## MRP20 – Large ribosomal subunit protein uL23m in Saccharomyces cerevisiae [P32387]

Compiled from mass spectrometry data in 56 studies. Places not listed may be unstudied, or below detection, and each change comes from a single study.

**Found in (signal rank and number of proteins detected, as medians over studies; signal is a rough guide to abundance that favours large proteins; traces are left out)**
  cultured cells — #1600 of 3700 (43 studies, middle half 1300 to 2100)
  colonies — #1500 of 2500 (1 study)

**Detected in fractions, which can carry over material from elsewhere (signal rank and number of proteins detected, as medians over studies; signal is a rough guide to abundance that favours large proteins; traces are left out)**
  cultured cells, mitochondria — #350 of 2600 (5 studies, 220 to 470)
  cultured cells, nucleus — #640 of 3300 (1 study)
  cultured cells, 3,000 g pellet — #730 of 3900 (1 study)
  cultured cells, 1,000 g pellet — #850 of 3900 (1 study)

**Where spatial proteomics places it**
  mitochondrion — yeast cells

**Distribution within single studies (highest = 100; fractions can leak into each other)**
  fractions of cultured cells: carbonate-washed membranes 100, crude membranes 76, whole 43, ER membranes, Rtn1 immunoisolation 36
  fractions of cultured cells: 3,000 g pellet 100, 1,000 g pellet 81, 6,000 g pellet 24

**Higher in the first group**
  ethanol vs glucose as carbon source, wild type — Saccharomyces cerevisiae cells — 2.1-fold (n=4)
  oleate vs glucose as carbon source — whole cells of Saccharomyces cerevisiae strain BY4741 — 1.7-fold (n=4)

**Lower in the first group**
  nitrogen limitation (C/N 30) vs carbon limitation — Saccharomyces cerevisiae chemostat cultures at dilution rate 0.2 per hour — 1.5-fold (n=2)
  nitrogen limitation (C/N 50) vs carbon limitation — Saccharomyces cerevisiae chemostat cultures at dilution rate 0.2 per hour — 2-fold (n=2)
  ups1Δ vs wild type — Saccharomyces cerevisiae cells grown in synthetic complete glucose medium — 1.9-fold (n=4)
  10 h vs 0 h in sporulation medium — diploid SK1 budding yeast cells — 1.7-fold (n=3)

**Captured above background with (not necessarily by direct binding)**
  HA-PUB1 WT pull-down vs background control pull-down — anti-HA pull-downs from Saccharomyces cerevisiae cell lysates — 19-fold (n=5)
  wild-type uS5-FTP pull-down vs FTP alone — FTP affinity purifications from Saccharomyces cerevisiae cells — quantified only in uS5 wild type (n=4)
  FLAG-tagged Jlp2 pull-down vs HA-tagged Jlp2 control — anti-FLAG pull-downs from Saccharomyces cerevisiae cells — 16-fold (n=4)
  Mic60-PA pull-down vs untagged wild-type control — Protein A affinity purifications from Saccharomyces cerevisiae mitochondria — 5.5-fold (n=4)
  Phb2-FLAG pull-down vs untagged wild-type control, LDS elution — anti-FLAG pull-downs from lysed mitochondria of Saccharomyces cerevisiae — 2.6-fold (n=3)